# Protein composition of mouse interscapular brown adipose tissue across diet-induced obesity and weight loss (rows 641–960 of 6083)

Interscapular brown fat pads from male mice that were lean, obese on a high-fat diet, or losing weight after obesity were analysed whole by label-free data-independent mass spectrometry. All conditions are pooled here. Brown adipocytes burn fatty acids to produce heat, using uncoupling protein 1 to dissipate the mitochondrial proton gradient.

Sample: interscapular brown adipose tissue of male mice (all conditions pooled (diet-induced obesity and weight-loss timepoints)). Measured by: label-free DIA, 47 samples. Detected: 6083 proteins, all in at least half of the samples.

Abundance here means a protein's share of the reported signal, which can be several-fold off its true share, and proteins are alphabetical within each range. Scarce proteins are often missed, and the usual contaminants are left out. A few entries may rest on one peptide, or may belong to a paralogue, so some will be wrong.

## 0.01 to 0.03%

| gene | description |
| --- | --- |
| Abca2 | ATP-binding cassette sub-family A member 2 |
| Abcb8 | Mitochondrial potassium channel ATP-binding subunit |
| Acaa1a | 3-ketoacyl-CoA thiolase A, peroxisomal |
| Acox1 | Peroxisomal acyl-coenzyme A oxidase 1 |
| Acsf3 | Malonate--CoA ligase ACSF3, mitochondrial |
| Acsl6 | Long-chain-fatty-acid--CoA ligase 6 |
| Acsm3 | Acyl-coenzyme A synthetase ACSM3, mitochondrial |
| Actb | Actin, cytoplasmic 1 |
| Actn2 | Alpha-actinin-2 |
| Actn3 | Alpha-actinin-3 |
| Actr1a | Alpha-centractin |
| Actr2 | Actin-related protein 2 |
| Acyp1 | Acylphosphatase-1 |
| Afg1l | AFG1-like ATPase |
| Agk | Acylglycerol kinase, mitochondrial |
| Ahcy | Adenosylhomocysteinase |
| Ahcyl1 | S-adenosylhomocysteine hydrolase-like protein 1 |
| Ahsa1 | Activator of 90 kDa heat shock protein ATPase homolog 1 |
| Akr7a2 | Aflatoxin B1 aldehyde reductase member 2 |
| Aldh1l1 | Cytosolic 10-formyltetrahydrofolate dehydrogenase |
| Aldh5a1 | Succinate-semialdehyde dehydrogenase, mitochondrial |
| Anp32a | Acidic leucine-rich nuclear phosphoprotein 32 family member A |
| Anxa4 | Annexin A4 |
| Anxa7 | Annexin A7 |
| Ap2m1 | AP-2 complex subunit mu |
| Aqp1 | Aquaporin-1 |
| Arhgdia | Rho GDP-dissociation inhibitor 1 |
| Arl8a | ADP-ribosylation factor-like protein 8A |
| Arl8b | ADP-ribosylation factor-like protein 8B |
| Aspn | Asporin |
| Atl3 | Atlastin-3 |
| Atox1 | Copper transport protein ATOX1 |
| Atp1a1 | Sodium/potassium-transporting ATPase subunit alpha-1 |
| Atp1a2 | Sodium/potassium-transporting ATPase subunit alpha-2 |
| Atp1b3 | Sodium/potassium-transporting ATPase subunit beta-3 |
| Atp5mj | ATP synthase F(0) complex subunit j, mitochondrial |
| Atp5pf | ATP synthase peripheral stalk subunit F6, mitochondrial |
| Banf1 | Barrier-to-autointegration factor |
| Bcap31 | B-cell receptor-associated protein 31 |
| Blvra | Biliverdin reductase A |
| Blvrb | Flavin reductase (NADPH) |
| Bpnt1 | 3'(2'),5'-bisphosphate nucleotidase 1 |
| Cab39 | Calcium-binding protein 39 |
| Calu | Calumenin |
| Canx | Calnexin |
| Capza2 | F-actin-capping protein subunit alpha-2 |
| Capzb | F-actin-capping protein subunit beta |
| Cav2 | Caveolin-2 |
| Cct4 | T-complex protein 1 subunit delta |
| Cct6a | T-complex protein 1 subunit zeta |
| Cct7 | T-complex protein 1 subunit eta |
| Cdc42 | Cell division control protein 42 homolog |
| Cenpv | Centromere protein V |
| Cisd3 | CDGSH iron-sulfur domain-containing protein 3, mitochondrial |
| Ckb | Creatine kinase B-type |
| Clic4 | Chloride intracellular channel protein 4 |
| Clpp | ATP-dependent Clp protease proteolytic subunit, mitochondrial |
| Cluh | Clustered mitochondria protein homolog |
| Cma1 | Chymase |
| Cmc1 | COX assembly mitochondrial protein homolog |
| Cndp2 | Cytosolic non-specific dipeptidase |
| Copb2 | Coatomer subunit beta' |
| Cops3 | COP9 signalosome complex subunit 3 |
| Coq5 | 2-methoxy-6-polyprenyl-1,4-benzoquinol methylase, mitochondrial |
| Cp | Ceruloplasmin |
| Crip1 | Cysteine-rich protein 1 |
| Crip2 | Cysteine-rich protein 2 |
| Crmp1 | Dihydropyrimidinase-related protein 1 |
| Cryz | Quinone oxidoreductase |
| Ctsz | Cathepsin Z |
| Dars1 | Aspartate--tRNA ligase, cytoplasmic |
| Dctn1 | Dynactin subunit 1 |
| Ddhd2 | Triacylglycerol hydrolase DDHD2 |
| Ddx17 | Probable ATP-dependent RNA helicase DDX17 |
| Ddx39a | ATP-dependent RNA helicase DDX39A |
| Ddx3x | ATP-dependent RNA helicase DDX3X |
| Dgat1 | Diacylglycerol O-acyltransferase 1 |
| Dhodh | Dihydroorotate dehydrogenase (quinone), mitochondrial |
| Dhrs1 | Dehydrogenase/reductase SDR family member 1 |
| Dmd | Dystrophin |
| Dnajc11 | DnaJ homolog subfamily C member 11 |
| Dnm1l | Dynamin-1-like protein |
| Dpt | Dermatopontin |
| Dtd2 | D-aminoacyl-tRNA deacylase 2 |
| Dysf | Dysferlin |
| Echdc3 | Enoyl-CoA hydratase domain-containing protein 3, mitochondrial |
| Eef1a2 | Elongation factor 1-alpha 2 |
| Eef1d | Elongation factor 1-delta |
| Eftud2 | 116 kDa U5 small nuclear ribonucleoprotein component |
| Eif2s1 | Eukaryotic translation initiation factor 2 subunit 1 |
| Eif2s3y | Eukaryotic translation initiation factor 2 subunit 3, Y-linked |
| Eif3c | Eukaryotic translation initiation factor 3 subunit C |
| Eif4a2 | Eukaryotic initiation factor 4A-II |
| Eif4g1 | Eukaryotic translation initiation factor 4 gamma 1 |
| Elovl6 | Very long chain fatty acid elongase 6 |
| Emc3 | ER membrane protein complex subunit 3 |
| Erlin2 | Erlin-2 |
| Esyt1 | Extended synaptotagmin-1 |
| Fah | Fumarylacetoacetase |
| Fahd1 | Oxaloacetate tautomerase FAHD1, mitochondrial |
| Fau | Ubiquitin-like FUBI-ribosomal protein eS30 fusion protein |
| Fgb | Fibrinogen beta chain |
| Fis1 | Mitochondrial fission 1 protein |
| Flna | Filamin-A |
| Flnb | Filamin-B |
| Gale | UDP-glucose 4-epimerase |
| Galm | Galactose mutarotase |
| Ganab | Neutral alpha-glucosidase AB |
| Gars1 | Glycine--tRNA ligase |
| Gc | Vitamin D-binding protein |
| Gfm1 | Elongation factor G, mitochondrial |
| Ghitm | Growth hormone-inducible transmembrane protein |
| Gk | Glycerol kinase |
| Glod4 | Glyoxalase domain-containing protein 4 |
| Gnaq | Guanine nucleotide-binding protein G(q) subunit alpha |
| Got2 | Aspartate aminotransferase, mitochondrial |
| Gpam | Glycerol-3-phosphate acyltransferase 1, mitochondrial |
| Gpt | Alanine aminotransferase 1 |
| Gsta4 | Glutathione S-transferase A4 |
| Gstk1 | Glutathione S-transferase kappa 1 |
| Gstm2 | Glutathione S-transferase Mu 2 |
| Gstm5 | Glutathione S-transferase Mu 5 |
| Gyg1 | Glycogenin-1 |
| Gys2 | Glycogen [starch] synthase, liver |
| H2-D1 | H-2 class I histocompatibility antigen, D-B alpha chain |
| H6pd | GDH/6PGL endoplasmic bifunctional protein |
| Hacd2 | Very-long-chain (3R)-3-hydroxyacyl-CoA dehydratase 2 |
| Has1 | Hyaluronan synthase 1 |
| Hdhd2 | Haloacid dehalogenase-like hydrolase domain-containing protein 2 |
| Hk1 | Hexokinase-1 |
| Hnrnpa3 | Heterogeneous nuclear ribonucleoprotein A3 |
| Hnrnpc | Heterogeneous nuclear ribonucleoproteins C1/C2 |
| Hnrnpd | Heterogeneous nuclear ribonucleoprotein D0 |
| Hsd11b1 | 11-beta-hydroxysteroid dehydrogenase 1 |
| Hspa12b | Heat shock 70 kDa protein 12B |
| Hyou1 | Hypoxia up-regulated protein 1 |
| Ide | Insulin-degrading enzyme |
| Idi1 | Isopentenyl-diphosphate Delta-isomerase 1 |
| Ighg2b | Immunoglobulin heavy constant gamma 2B |
| Ighm | Immunoglobulin heavy constant mu |
| Igkc | Immunoglobulin kappa constant |
| Ilk | Scaffold protein ILK |
| Impa1 | Inositol monophosphatase 1 |
| Impa2 | Inositol monophosphatase 2 |
| Isca2 | Iron-sulfur cluster assembly 2 homolog, mitochondrial |
| Isoc1 | Isochorismatase domain-containing protein 1 |
| Itgb1 | Integrin beta-1 |
| Kars1 | Lysine--tRNA ligase |
| Kgd4 | Alpha-ketoglutarate dehydrogenase component 4 |
| Klhdc7a | Kelch domain-containing protein 7A |
| Kng1 | Kininogen-1 |
| Kpnb1 | Importin subunit beta-1 |
| Lama2 | Laminin subunit alpha-2 |
| Lamb2 | Laminin subunit beta-2 |
| Lamp1 | Lysosome-associated membrane glycoprotein 1 |
| Lasp1 | LIM and SH3 domain protein 1 |
| Ldb3 | LIM domain-binding protein 3 |
| Lman2 | Vesicular integral-membrane protein VIP36 |
| Lmnb1 | Lamin-B1 |
| Lmnb2 | Lamin-B2 |
| Lrrc59 | Leucine-rich repeat-containing protein 59 |
| Macroh2a1 | Core histone macro-H2A.1 |
| Maoa | Amine oxidase [flavin-containing] A |
| Mapk1 | Mitogen-activated protein kinase 1 |
| Mcpt4 | Mast cell protease 4 |
| Mfn2 | Mitofusin-2 |
| Mlycd | Malonyl-CoA decarboxylase, mitochondrial |
| Mpdu1 | Mannose-P-dolichol utilization defect 1 protein |
| Mpp1 | 55 kDa erythrocyte membrane protein |
| Mrps23 | Small ribosomal subunit protein mS23 |
| Mrps34 | Small ribosomal subunit protein mS34 |
| Msra | Mitochondrial peptide methionine sulfoxide reductase |
| Mtch1 | Mitochondrial carrier homolog 1 |
| Mtx2 | Metaxin-2 |
| Myh10 | Myosin-10 |
| Myl9 | Myosin regulatory light polypeptide 9 |
| Naca | Nascent polypeptide-associated complex subunit alpha, muscle-specific form |
| Nap1l4 | Nucleosome assembly protein 1-like 4 |
| Napa | Alpha-soluble NSF attachment protein |
| Nars1 | Asparagine--tRNA ligase, cytoplasmic |
| Naxd | ATP-dependent (S)-NAD(P)H-hydrate dehydratase |
| Naxe | NAD(P)H-hydrate epimerase |
| Ncl | Nucleolin |
| Ndufaf1 | Complex I intermediate-associated protein 30, mitochondrial |
| Nfu1 | NFU1 iron-sulfur cluster scaffold homolog, mitochondrial |
| Nid2 | Nidogen-2 |
| Nsdhl | Sterol-4-alpha-carboxylate 3-dehydrogenase, decarboxylating |
| Nudt7 | Peroxisomal coenzyme A diphosphatase NUDT7 |
| Ola1 | Obg-like ATPase 1 |
| P01864 | Ig gamma-2A chain C region secreted form |
| P01878 | Ig alpha chain C region |
| P4hb | Protein disulfide-isomerase |
| Pcbp2 | Poly(rC)-binding protein 2 |
| Pdk1 | [Pyruvate dehydrogenase (acetyl-transferring)] kinase isozyme 1, mitochondrial |
| Pdk3 | [Pyruvate dehydrogenase (acetyl-transferring)] kinase isozyme 3, mitochondrial |
| Pfkp | ATP-dependent 6-phosphofructokinase, platelet type |
| Pgls | 6-phosphogluconolactonase |
| Pgrmc1 | Membrane-associated progesterone receptor component 1 |
| Pgrmc2 | Membrane-associated progesterone receptor component 2 |
| Plpbp | Pyridoxal phosphate homeostasis protein |
| Pls3 | Plastin-3 |
| Pmm2 | Phosphomannomutase 2 |
| Pmpca | Mitochondrial-processing peptidase subunit alpha |
| Pmpcb | Mitochondrial-processing peptidase subunit beta |
| Pnp | Purine nucleoside phosphorylase |
| Pon3 | Serum paraoxonase/lactonase 3 |
| Postn | Periostin |
| Ppib | Peptidyl-prolyl cis-trans isomerase B |
| Ppme1 | Protein phosphatase methylesterase 1 |
| Ppp1cb | Serine/threonine-protein phosphatase PP1-beta catalytic subunit |
| Prkar1a | cAMP-dependent protein kinase type I-alpha regulatory subunit |
| Prkcsh | Glucosidase 2 subunit beta |
| Psma2 | Proteasome subunit alpha type-2 |
| Psma6 | Proteasome subunit alpha type-6 |
| Psma7 | Proteasome subunit alpha type-7 |
| Psmb2 | Proteasome subunit beta type-2 |
| Psmb5 | Proteasome subunit beta type-5 |
| Psmc1 | 26S proteasome regulatory subunit 4 |
| Psmc2 | 26S proteasome regulatory subunit 7 |
| Psmc5 | 26S proteasome regulatory subunit 8 |
| Psmd1 | 26S proteasome non-ATPase regulatory subunit 1 |
| Psmd12 | 26S proteasome non-ATPase regulatory subunit 12 |
| Psmd3 | 26S proteasome non-ATPase regulatory subunit 3 |
| Psme2 | Proteasome activator complex subunit 2 |
| Psmg2 | Proteasome assembly chaperone 2 |
| Ptcd3 | Small ribosomal subunit protein mS39 |
| Ptges3 | Prostaglandin E synthase 3 |
| Ptgr2 | Prostaglandin reductase 2 |
| Ptpa | Serine/threonine-protein phosphatase 2A activator |
| Ptrh2 | Peptidyl-tRNA hydrolase 2, mitochondrial |
| Pusl1 | tRNA pseudouridine synthase-like 1 |
| Q8VE95 | UPF0598 protein C8orf82 homolog |
| Rab10 | Ras-related protein Rab-10 |
| Rab2a | Ras-related protein Rab-2A |
| Rab5c | Ras-related protein Rab-5C |
| Rida | 2-iminobutanoate/2-iminopropanoate deaminase |
| Rmdn3 | Regulator of microtubule dynamics protein 3 |
| Rmnd1 | Required for meiotic nuclear division protein 1 homolog |
| Rnh1 | Ribonuclease inhibitor |
| Rpl10 | Large ribosomal subunit protein uL16 |
| Rpl11 | Large ribosomal subunit protein uL5 |
| Rpl18a | Large ribosomal subunit protein eL20 |
| Rpl23 | Large ribosomal subunit protein uL14 |
| Rpl3 | Large ribosomal subunit protein uL3 |
| Rpl32 | Large ribosomal subunit protein eL32 |
| Rpl35a | Large ribosomal subunit protein eL33 |
| Rpl36 | Large ribosomal subunit protein eL36 |
| Rpl5 | Large ribosomal subunit protein uL18 |
| Rpl9 | Large ribosomal subunit protein uL6 |
| Rpn1 | Dolichyl-diphosphooligosaccharide--protein glycosyltransferase subunit 1 |
| Rpn2 | Dolichyl-diphosphooligosaccharide--protein glycosyltransferase subunit 2 |
| Rps11 | Small ribosomal subunit protein uS17 |
| Rps21 | Small ribosomal subunit protein eS21 |
| Rps23 | Small ribosomal subunit protein uS12 |
| Rps24 | Small ribosomal subunit protein eS24 |
| Rps26 | Small ribosomal subunit protein eS26 |
| Rps29 | Small ribosomal subunit protein uS14 |
| Rps3a | Small ribosomal subunit protein eS1 |
| Rps5 | Small ribosomal subunit protein uS7 |
| Rras | Ras-related protein R-Ras |
| Rsu1 | Ras suppressor protein 1 |
| Rtn3 | Reticulon-3 |
| S100a1 | Protein S100-A1 |
| S100a11 | Protein S100-A11 |
| Sar1b | Small COPII coat GTPase SAR1B |
| Septin2 | Septin-2 |
| Septin9 | Septin-9 |
| Serpina1b | Alpha-1-antitrypsin 1-2 |
| Sfxn5 | Sideroflexin-5 |
| Sgcd | Delta-sarcoglycan |
| Sh3bgrl | Adapter Sh3bgrl |
| Skp1 | S-phase kinase-associated protein 1 |
| Slc25a22 | Mitochondrial glutamate carrier 1 |
| Slc25a32 | Solute carrier family 25 member 32 |
| Slc25a51 | Mitochondrial nicotinamide adenine dinucleotide transporter SLC25A51 |
| Slc27a2 | Long-chain fatty acid transport protein 2 |
| Slc4a1 | Band 3 anion transport protein |
| Snrpd3 | Small nuclear ribonucleoprotein Sm D3 |
| Sorbs1 | Sorbin and SH3 domain-containing protein 1 |
| Sri | Sorcin |
| Srsf3 | Serine/arginine-rich splicing factor 3 |
| St13 | Hsc70-interacting protein |
| Steap4 | Metalloreductase STEAP4 |
| Stom | Stomatin |
| Stoml2 | Stomatin-like protein 2, mitochondrial |
| Sumo3 | Small ubiquitin-related modifier 3 |
| Suox | Sulfite oxidase, mitochondrial |
| Taco1 | Translational activator of cytochrome c oxidase 1 |
| Tagln2 | Transgelin-2 |
| Tardbp | TAR DNA-binding protein 43 |
| Tcp1 | T-complex protein 1 subunit alpha |
| Tinagl1 | Tubulointerstitial nephritis antigen-like |
| Tln1 | Talin-1 |
| Tmed5 | Transmembrane emp24 domain-containing protein 5 |
| Tmem109 | Voltage-gated monoatomic cation channel TMEM109 |
| Tmem126a | Transmembrane protein 126A |
| Tmem143 | Transmembrane protein 143 |
| Tmem65 | Transmembrane protein 65 |
| Tmx2 | Thioredoxin-related transmembrane protein 2 |
| Tnnt1 | Troponin T, slow skeletal muscle |
| Tomm20 | Mitochondrial import receptor subunit TOM20 homolog |
| Tpm4 | Tropomyosin alpha-4 chain |
| Ttc38 | Tetratricopeptide repeat protein 38 |
| Tuba8 | Tubulin alpha-8 chain |
| Tubb2a | Tubulin beta-2A chain |
| Tubb2b | Tubulin beta-2B chain |
| Txnrd2 | Thioredoxin reductase 2, mitochondrial |
| Ube2l3 | Ubiquitin-conjugating enzyme E2 L3 |
| Ube3c | Ubiquitin-protein ligase E3C |
| Uck1 | Uridine-cytidine kinase 1 |
| Ucp2 | Dicarboxylate carrier UCP2 |
| Ucp3 | Putative mitochondrial transporter UCP3 |
| Uggt1 | UDP-glucose:glycoprotein glucosyltransferase 1 |
| Uqcrh | Cytochrome b-c1 complex subunit 6, mitochondrial |
| Vapa | Vesicle-associated membrane protein-associated protein A |
| Vps26a | Vacuolar protein sorting-associated protein 26A |
| Vps35 | Vacuolar protein sorting-associated protein 35 |
| Wdr1 | WD repeat-containing protein 1 |
| Xdh | Xanthine dehydrogenase/oxidase |
| Ywhah | 14-3-3 protein eta |